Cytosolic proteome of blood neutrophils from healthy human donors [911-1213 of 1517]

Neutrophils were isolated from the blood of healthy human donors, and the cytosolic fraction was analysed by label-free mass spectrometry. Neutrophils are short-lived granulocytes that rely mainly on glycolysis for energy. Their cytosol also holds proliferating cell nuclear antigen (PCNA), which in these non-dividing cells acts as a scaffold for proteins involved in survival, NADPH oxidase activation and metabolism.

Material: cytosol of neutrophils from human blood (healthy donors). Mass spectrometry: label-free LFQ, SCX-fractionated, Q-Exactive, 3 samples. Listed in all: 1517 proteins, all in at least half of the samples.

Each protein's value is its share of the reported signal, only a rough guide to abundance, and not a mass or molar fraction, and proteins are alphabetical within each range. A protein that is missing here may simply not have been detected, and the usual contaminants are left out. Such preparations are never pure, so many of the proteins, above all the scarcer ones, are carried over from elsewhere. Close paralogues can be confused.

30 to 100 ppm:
symbol	protein	known location
AGO1	Protein argonaute-1	cytoplasm and p-body
API5	Apoptosis inhibitor 5	nucleus and cytoplasm
ARAP1	Arf-GAP with Rho-GAP domain, ANK repeat and PH domain-containing protein 1	cytoplasm and Golgi
BLMH	Bleomycin hydrolase	cytoplasm and cytoplasmic granule
BTF3L4	Transcription factor BTF3 homolog 4	
CHMP2A	Charged multivesicular body protein 2a	late endosome membrane and nucleus
DPYD	Dihydropyrimidine dehydrogenase [NADP(+)]	cytoplasm
DYNLRB1/DYNLRB2	Dynein light chain roadblock-type 1	cytoplasm and cytoskeleton
EIF3C/EIF3CL	Eukaryotic translation initiation factor 3 subunit C	cytoplasm
ENOPH1	Enolase-phosphatase E1	cytoplasm and nucleus
ERP44	Endoplasmic reticulum resident protein 44	endoplasmic reticulum
GIMAP4	GTPase IMAP family member 4	cytoplasm and cytosol
GLTP	Glycolipid transfer protein	cytoplasm
GRIPAP1	GRIP1-associated protein 1	early endosome membrane and recycling endosome membrane
HCK	Tyrosine-protein kinase HCK	lysosome and membrane
HDDC2	5'-deoxynucleotidase HDDC2	
HIP1	Huntingtin-interacting protein 1	cytoplasm and nucleus
HOOK3	Protein Hook homolog 3	cytoplasm and cytoskeleton
ISOC1	Isochorismatase domain-containing protein 1	
LRRC47	Leucine-rich repeat-containing protein 47	
MAGOHB/MAGOH	Protein mago nashi homolog 2	nucleus
MAP4	Microtubule-associated protein 4	cytoplasm and cytoskeleton
MYDGF	Myeloid-derived growth factor	secreted and endoplasmic reticulum
OSGEP	tRNA N6-adenosine threonylcarbamoyltransferase	cytoplasm and nucleus
PRMT5	Protein arginine N-methyltransferase 5	cytoplasm and nucleus
PTPN12	Tyrosine-protein phosphatase non-receptor type 12	cytoplasm and cell junction
RAB24	Ras-related protein Rab-24	cytoplasm and cytosol
RAB27A	Ras-related protein Rab-27A	membrane and melanosome
RAB5B	Ras-related protein Rab-5B	cell membrane and early endosome membrane
RBBP4	Histone-binding protein RBBP4	nucleus and chromosome
RPSA	Small ribosomal subunit protein uS2	cell membrane and cytoplasm
TP53I3	Quinone oxidoreductase PIG3	
UFM1	Ubiquitin-fold modifier 1	nucleus and cytoplasm
USP7	Ubiquitin carboxyl-terminal hydrolase 7	nucleus and cytoplasm

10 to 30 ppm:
gene name	protein	known location
AAK1	AP2-associated protein kinase 1	cell membrane and membrane
AAMDC	Mth938 domain-containing protein	cytoplasm
ABCF1	ATP-binding cassette sub-family F member 1	cytoplasm and nucleus
ABR	Active breakpoint cluster region-related protein	cell projection and dendritic spine
ACBD3	Golgi resident protein GCP60	Golgi and mitochondrion
ACO1	Cytoplasmic aconitate hydratase	cytoplasm and cytosol
ACSL1	Long-chain-fatty-acid--CoA ligase 1	mitochondrion and peroxisome
ACTL6A	Actin-like protein 6A	nucleus
ADA	Adenosine deaminase	cell membrane and cell junction
ADAR	Double-stranded RNA-specific adenosine deaminase	cytoplasm and nucleus
AGFG1	Arf-GAP domain and FG repeat-containing protein 1	nucleus and cytoplasmic vesicle
AGO2	Protein argonaute-2	cytoplasm and p-body
AHSA1	Activator of 90 kDa heat shock protein ATPase homolog 1	cytoplasm and cytosol
AIMP1	Aminoacyl tRNA synthase complex-interacting multifunctional protein 1	nucleus and cytoplasm
AK1	Adenylate kinase isoenzyme 1	cytoplasm
ALYREF	THO complex subunit 4	nucleus and cytoplasm
AMPD2	AMP deaminase 2	
ANKFY1	Rabankyrin-5	cytoplasm and endosome membrane
AP1S2	AP-1 complex subunit sigma-2	Golgi and cytoplasmic vesicle membrane
AP3B1	AP-3 complex subunit beta-1	cytoplasmic vesicle and clathrin-coated vesicle membrane
APIP	Methylthioribulose-1-phosphate dehydratase	cytoplasm
ARF6	ADP-ribosylation factor 6	cytoplasm and cytosol
ARFGEF1	Brefeldin A-inhibited guanine nucleotide-exchange protein 1	cytoplasm and perinuclear region
ARHGAP30	Rho GTPase-activating protein 30	cytoplasmic vesicle
ARHGEF2	Rho guanine nucleotide exchange factor 2	cytoplasm and cytoskeleton
ARPC1A	Actin-related protein 2/3 complex subunit 1A	cytoplasm and cytoskeleton
ASRGL1	Isoaspartyl peptidase/L-asparaginase	cytoplasm
B7Z507	Matrix metalloproteinase-9	
BRCC3	Lys-63-specific deubiquitinase BRCC36	nucleus and cytoplasm
BRK1	Protein BRICK1	cytoplasm and cytoskeleton
BST1	ADP-ribosyl cyclase/cyclic ADP-ribose hydrolase 2	cell membrane
BTK	Tyrosine-protein kinase BTK	cytoplasm and cell membrane
BZW2	eIF5-mimic protein 1	cytoplasm
C11orf54	Ester hydrolase C11orf54	nucleus and cytoplasm
CASP4	Caspase-4	cytoplasm and cytosol
CASP8	Caspase-8	cytoplasm and nucleus
CBX1	Chromobox protein homolog 1	nucleus
CBX5	Chromobox protein homolog 5	nucleus and chromosome
CCDC22	Coiled-coil domain-containing protein 22	endosome and cytoplasm
CCDC93	Coiled-coil domain-containing protein 93	early endosome
CCS	Copper chaperone for superoxide dismutase	cytoplasm
CDK5	Cyclin-dependent kinase 5	cytoplasm and nucleus
CEACAM8	Cell adhesion molecule CEACAM8	cell membrane and cell surface
CHMP1A	Charged multivesicular body protein 1a	cytoplasm and endosome membrane
CHMP3	Charged multivesicular body protein 3	cytoplasm and cytosol
CHMP4A	Charged multivesicular body protein 4a	cytoplasmic vesicle membrane and late endosome membrane
CHMP5	Charged multivesicular body protein 5	cytoplasm and cytosol
CNPY2	Protein canopy homolog 2	endoplasmic reticulum
COMMD9	COMM domain-containing protein 9	nucleus and cytoplasmic vesicle
COPE	Coatomer subunit epsilon	cytoplasm and Golgi
COPS3	COP9 signalosome complex subunit 3	cytoplasm and nucleus
COPS7A	COP9 signalosome complex subunit 7a	cytoplasm and nucleus
COPS7B	COP9 signalosome complex subunit 7b	cytoplasm and nucleus
CSNK2A1/CSNK2A3	Casein kinase II subunit alpha	nucleus
CSRP1	Cysteine and glycine-rich protein 1	nucleus
CUL2	Cullin-2	nucleus
CUL4B	Cullin-4B	cytoplasm and nucleus
CUL5	Cullin-5	nucleus
CYB5R4	Cytochrome b5 reductase 4	endoplasmic reticulum
CYTH1	Cytohesin-1	cell membrane and cytoplasm
DCUN1D1	DCN1-like protein 1	nucleus and cytoplasm
DCXR	L-xylulose reductase	membrane
DDAH2	Putative hydrolase DDAH2	cytoplasm and mitochondrion
DERA	Deoxyribose-phosphate aldolase	cytoplasm and cytoplasmic granule
DGKA	Diacylglycerol kinase alpha	cytoplasm and cytosol
DIP2B	Disco-interacting protein 2 homolog B	cell projection and dendrite
DNM1L	Dynamin-1-like protein	cytoplasm and cytosol
DOCK11	Dedicator of cytokinesis protein 11	
DPY30	Protein dpy-30 homolog	nucleus and Golgi
DYSF	Dysferlin	cell membrane and sarcolemma
EEFSEC	Selenocysteine-specific elongation factor	cytoplasm and nucleus
EHD4	EH domain-containing protein 4	early endosome membrane and recycling endosome membrane
EIF3F	Eukaryotic translation initiation factor 3 subunit F	cytoplasm
EIF3H	Eukaryotic translation initiation factor 3 subunit H	cytoplasm
EIF3J	Eukaryotic translation initiation factor 3 subunit J	cytoplasm
ETF1	Eukaryotic peptide chain release factor subunit 1	cytoplasm
EXOC3	Exocyst complex component 3	cytoplasm and perinuclear region
FADD	FAS-associated death domain protein	cytoplasm
FAM98B	Protein FAM98B	nucleus and cytoplasm
FARSA	Phenylalanine--tRNA ligase alpha subunit	cytoplasm
FBXO6	F-box only protein 6	cytoplasm
FH	Fumarate hydratase, mitochondrial	mitochondrion and cytoplasm
FKBP4	Peptidyl-prolyl cis-trans isomerase FKBP4	cytoplasm and cytosol
FN3KRP	Ketosamine-3-kinase	
GALM	Galactose mutarotase	cytoplasm
GAPVD1	GTPase-activating protein and VPS9 domain-containing protein 1	membrane and endosome
GBP5	Guanylate-binding protein 5	cytoplasmic vesicle membrane and Golgi
GIT2	ARF GTPase-activating protein GIT2	
GMPR2	GMP reductase 2	
GMPS	GMP synthase [glutamine-hydrolyzing]	cytoplasm and cytosol
GSK3A	Glycogen synthase kinase-3 alpha	
GSPT1/GSPT2	Eukaryotic peptide chain release factor GTP-binding subunit ERF3A	
GTPBP1	GTP-binding protein 1	cytoplasm
H6PD	GDH/6PGL endoplasmic bifunctional protein	endoplasmic reticulum
HDHD2	Haloacid dehalogenase-like hydrolase domain-containing protein 2	
HERC4	Probable E3 ubiquitin-protein ligase HERC4	cytoplasm and cytosol
HIKESHI	Protein Hikeshi	cytoplasm and cytosol
HNRNPDL	Heterogeneous nuclear ribonucleoprotein D-like	nucleus and cytoplasm
HNRNPH1	Heterogeneous nuclear ribonucleoprotein H	nucleus and nucleoplasm
HNRNPH3	Heterogeneous nuclear ribonucleoprotein H3	nucleus
HNRNPM	Heterogeneous nuclear ribonucleoprotein M	nucleus and nucleolus
HPCAL1/HPCA/NCALD	Hippocalcin-like protein 1	membrane
HS1BP3	HCLS1-binding protein 3	
HSPD1	60 kDa heat shock protein, mitochondrial	mitochondrion
HSPE1	10 kDa heat shock protein, mitochondrial	mitochondrion
HSPH1	Heat shock protein 105 kDa	cytoplasm
HYOU1	Hypoxia up-regulated protein 1	endoplasmic reticulum
IAH1	Isoamyl acetate-hydrolyzing esterase 1 homolog	
IDH2	Isocitrate dehydrogenase [NADP], mitochondrial	mitochondrion
IFT25	Intraflagellar transport protein 25 homolog	cell projection and cilium
IGHG1		
IKBKB	Inhibitor of nuclear factor kappa-B kinase subunit beta	cytoplasm and nucleus
IKBKG	NF-kappa-B essential modulator	cytoplasm and nucleus
IL1RN	Interleukin-1 receptor antagonist protein	secreted and cytoplasm
INPP1	Inositol polyphosphate 1-phosphatase	
IPCEF1/CNK3/IPCEF1	Interactor protein for cytohesin exchange factors 1	cytoplasm and cell membrane
IPO7	Importin-7	cytoplasm and nucleus
ISG15	Ubiquitin-like protein ISG15	cytoplasm and secreted
KHDRBS1	KH domain-containing, RNA-binding, signal transduction-associated protein 1	nucleus and cytoplasm
KIAA0513	Uncharacterized protein KIAA0513	cytoplasm
KPNA1	Importin subunit alpha-5	cytoplasm and nucleus
LARS1	Leucine--tRNA ligase, cytoplasmic	cytoplasm
LGALSL	Galectin-related protein	
LIMD2	LIM domain-containing protein 2	cytoplasm and nucleus
LSM4	U6 snRNA-associated Sm-like protein LSm4	nucleus
LYPLA2	Acyl-protein thioesterase 2	cytoplasm
MANF	Mesencephalic astrocyte-derived neurotrophic factor	secreted and endoplasmic reticulum
MAP1S	Microtubule-associated protein 1S	nucleus and cytoplasm
MARCKSL1	MARCKS-related protein	cytoplasm and cytoskeleton
MARS1	Methionine--tRNA ligase, cytoplasmic	cytoplasm and cytosol
MCTS1	Malignant T-cell-amplified sequence 1	cytoplasm
MEMO1	Protein MEMO1	
MIF	Macrophage migration inhibitory factor	secreted and cytoplasm
MRI1	Methylthioribose-1-phosphate isomerase	nucleus and cytoplasm
MYD88	Myeloid differentiation primary response protein MyD88	cytoplasm and nucleus
MYO9B	Unconventional myosin-IXb	cytoplasm and cell cortex
NAXE	NAD(P)H-hydrate epimerase	mitochondrion and secreted
NEK9	Serine/threonine-protein kinase Nek9	cytoplasm and nucleus
NMT1	Glycylpeptide N-tetradecanoyltransferase 1	cytoplasm and cytosol
NPC2	NPC intracellular cholesterol transporter 2	secreted and endoplasmic reticulum
NT5DC1	5'-nucleotidase domain-containing protein 1	
NUDC	Nuclear migration protein nudC	cytoplasm and cytoskeleton
NUDT16	U8 snoRNA-decapping enzyme	nucleus and nucleoplasm
NUMA1	Nuclear mitotic apparatus protein 1	nucleus and nucleoplasm
OGFR	Opioid growth factor receptor	cytoplasm and nucleus
OSBP	Oxysterol-binding protein 1	cytoplasm and cytosol
OXR1	Oxidation resistance protein 1	mitochondrion
PACS1	Phosphofurin acidic cluster sorting protein 1	Golgi
PAFAH1B3	Platelet-activating factor acetylhydrolase IB subunit alpha1	cytoplasm
PAPSS1	Bifunctional 3'-phosphoadenosine 5'-phosphosulfate synthase 1	
PARVB	Beta-parvin	cell junction and focal adhesion
PBDC1	Protein PBDC1	
PCTP	Phosphatidylcholine transfer protein	cytoplasm
PDLIM7	PDZ and LIM domain protein 7	cytoplasm and cytoskeleton
PDS5B	Sister chromatid cohesion protein PDS5 homolog B	nucleus
PFAS	Phosphoribosylformylglycinamidine synthase	cytoplasm
PFDN1	Prefoldin subunit 1	
PFDN4	Prefoldin subunit 4	nucleus and cytoplasm
PFDN6	Prefoldin subunit 6	
PFKP	ATP-dependent 6-phosphofructokinase, platelet type	cytoplasm
PGM2L1	Glucose 1,6-bisphosphate synthase	cytoplasm and cytosol
PGP	Glycerol-3-phosphate phosphatase	
PICALM	Phosphatidylinositol-binding clathrin assembly protein	cell membrane and membrane
PITPNA	Phosphatidylinositol transfer protein alpha isoform	cytoplasm and nucleus
PITPNB	Phosphatidylinositol transfer protein beta isoform	Golgi and endoplasmic reticulum
PLAA	Phospholipase A-2-activating protein	nucleus and cytoplasm
PLBD1	Phospholipase B-like 1	lysosome
PML	Protein PML	nucleus and nucleoplasm
PNKP	Bifunctional polynucleotide phosphatase/kinase	nucleus and chromosome
PNPO	Pyridoxine-5'-phosphate oxidase	
PPIL3	Peptidyl-prolyl cis-trans isomerase-like 3	
PPM1G	Protein phosphatase 1G	cytoplasm and membrane
PPP1R18	Phostensin	cytoplasm and cytoskeleton
PPP1R2/PPP1R2B	Protein phosphatase inhibitor 2	
PPP1R21	Protein phosphatase 1 regulatory subunit 21	early endosome
PPP4C	Serine/threonine-protein phosphatase 4 catalytic subunit	cytoplasm and nucleus
PPP4R1	Serine/threonine-protein phosphatase 4 regulatory subunit 1	
PPP5C	Serine/threonine-protein phosphatase 5	nucleus and cytoplasm
PPP6C	Serine/threonine-protein phosphatase 6 catalytic subunit	mitochondrion and cytoplasm
PRKAG1	5'-AMP-activated protein kinase subunit gamma-1	
PRPF19	Pre-mRNA-processing factor 19	nucleus and nucleoplasm
PRPS2	Ribose-phosphate pyrophosphokinase 2	
PRPSAP1	Phosphoribosyl pyrophosphate synthase-associated protein 1	
PSAT1	Phosphoserine aminotransferase	
PSMB5	Proteasome subunit beta type-5	cytoplasm and nucleus
PSMD14	26S proteasome non-ATPase regulatory subunit 14	
PSMD4	26S proteasome non-ATPase regulatory subunit 4	
PSMD8	26S proteasome non-ATPase regulatory subunit 8	
PSPC1	Paraspeckle component 1	nucleus and nucleolus
PTGR1	Prostaglandin reductase 1	cytoplasm
PTPN11	Tyrosine-protein phosphatase non-receptor type 11	cytoplasm and nucleus
PTPRE	Receptor-type tyrosine-protein phosphatase epsilon	cell membrane and cytoplasm
PXN	Paxillin	cytoplasm and cytoskeleton
RAB14	Ras-related protein Rab-14	recycling endosome and early endosome membrane
RAB2A/RAB2B	Ras-related protein Rab-2A	endoplasmic reticulum and melanosome
RAB32	Ras-related protein Rab-32	mitochondrion and cytoplasmic vesicle
RAB3D	Ras-related protein Rab-3D	cell membrane
RAB44	Ras-related protein Rab-44	cell membrane
RAD50	DNA repair protein RAD50	nucleus and chromosome
RALB/RALA	Ras-related protein Ral-B	cell membrane and midbody
RANBP3	Ran-binding protein 3	cytoplasm and nucleus
RAP1GDS1	Rap1 GTPase-GDP dissociation stimulator 1	cytoplasm and cytosol
RASSF5	Ras association domain-containing protein 5	cytoplasm and cytoskeleton
RECQL	ATP-dependent DNA helicase Q1	nucleus
RENBP	N-acylglucosamine 2-epimerase	
RFLNB	Refilin-B	cytoplasm and cytoskeleton
RIGI	Antiviral innate immune response receptor RIG-I	cytoplasm and cell projection
RIPOR2	Rho family-interacting cell polarization regulator 2	cytoplasm and cytoskeleton
RNASEH2A	Ribonuclease H2 subunit A	nucleus
ROCK2	Rho-associated protein kinase 2	cytoplasm and cell membrane
RPA2	Replication protein A 32 kDa subunit	nucleus and pml body
RPE	Ribulose-phosphate 3-epimerase	
RPRD1B	Regulation of nuclear pre-mRNA domain-containing protein 1B	nucleus
RPS10-NUDT3	Small ribosomal subunit protein eS10	
RPS12	Small ribosomal subunit protein eS12	cytoplasm and nucleus
RPS3	Small ribosomal subunit protein uS3	cytoplasm and nucleus
RRBP1	Ribosome-binding protein 1	endoplasmic reticulum
RTCA	RNA 3'-terminal phosphate cyclase	nucleus and nucleoplasm
SAE1	SUMO-activating enzyme subunit 1	nucleus
SAFB	Scaffold attachment factor B1	nucleus
SAMHD1	Deoxynucleoside triphosphate triphosphohydrolase SAMHD1	nucleus and chromosome
SAMSN1	SAM domain-containing protein SAMSN-1	nucleus and cytoplasm
SAR1A/SAR1B	Small COPII coat GTPase SAR1A	endoplasmic reticulum and Golgi
SCRN2	Secernin-2	
SDCBP	Syntenin-1	cell junction and focal adhesion
SELL	L-selectin	cell membrane
SERPINA3	Alpha-1-antichymotrypsin	secreted
SF1	Splicing factor 1	nucleus
SF3B2	Splicing factor 3B subunit 2	nucleus
SH3BP1/BARGIN	SH3 domain-binding protein 1	cell projection and cell junction
SHMT1	Serine hydroxymethyltransferase, cytosolic	cytoplasm
SMARCA5	SWI/SNF-related matrix-associated actin-dependent regulator of chromatin subfamily A member 5	nucleus and chromosome
SNRNP70	U1 small nuclear ribonucleoprotein 70 kDa	nucleus and nucleoplasm
SNRPA1	U2 small nuclear ribonucleoprotein A'	nucleus
SNRPB	Small nuclear ribonucleoprotein-associated proteins B and B'	cytoplasm and cytosol
SNRPD1	Small nuclear ribonucleoprotein Sm D1	cytoplasm and cytosol
SNX5	Sorting nexin-5	endosome and early endosome
SRRT	Serrate RNA effector molecule homolog	nucleus and nucleoplasm
SRSF7	Serine/arginine-rich splicing factor 7	nucleus and cytoplasm
STK24	Serine/threonine-protein kinase 24	cytoplasm and nucleus
STK38L	Serine/threonine-protein kinase 38-like	cytoplasm and cytoskeleton
STXBP5	Syntaxin-binding protein 5	cytoplasm and cell membrane
SVIL	Supervillin	cell membrane and cytoplasm
TANGO2	Transport and Golgi organization protein 2 homolog	cytoplasm and mitochondrion
TAOK3	Serine/threonine-protein kinase TAO3	cytoplasm and cell membrane
TBC1D13	TBC1 domain family member 13	membrane and cytoplasm
TCN1	Transcobalamin-1	secreted
TGM2	Protein-glutamine gamma-glutamyltransferase 2	cytoplasm and cytosol
THBS1	Thrombospondin-1	secreted and cell surface
THOP1	Thimet oligopeptidase	cytoplasm
TMA7/TMA7B	Translation machinery-associated protein 7	
TNFAIP8L2	Tumor necrosis factor alpha-induced protein 8-like protein 2	cytoplasm and nucleus
TNPO2	Transportin-2	cytoplasm and nucleus
TOM1	Target of Myb1 membrane trafficking protein	cytoplasm and endosome membrane
TPM2	Tropomyosin beta chain	cytoplasm and cytoskeleton
TRAPPC3	Trafficking protein particle complex subunit 3	Golgi and endoplasmic reticulum
TSC22D4	TSC22 domain family protein 4	nucleus and cytoplasm
TSG101	Tumor susceptibility gene 101 protein	cytoplasm and early endosome membrane
U2AF2	Splicing factor U2AF 65 kDa subunit	nucleus
UBA5	Ubiquitin-like modifier-activating enzyme 5	cytoplasm and nucleus
UBE2V2	Ubiquitin-conjugating enzyme E2 variant 2	
UBXN1	UBX domain-containing protein 1	cytoplasm
UFD1	Ubiquitin recognition factor in ER-associated degradation protein 1	nucleus and cytoplasm
UGGT1	UDP-glucose:glycoprotein glucosyltransferase 1	endoplasmic reticulum
UPF1	Regulator of nonsense transcripts 1	cytoplasm and p-body
VPS16	Vacuolar protein sorting-associated protein 16 homolog	late endosome membrane and lysosome
WASHC2C	WASH complex subunit 2C	early endosome membrane and cell membrane
WASHC5	WASH complex subunit 5	cytoplasm and cytosol
WNK1	Serine/threonine-protein kinase WNK1	cytoplasm and nucleus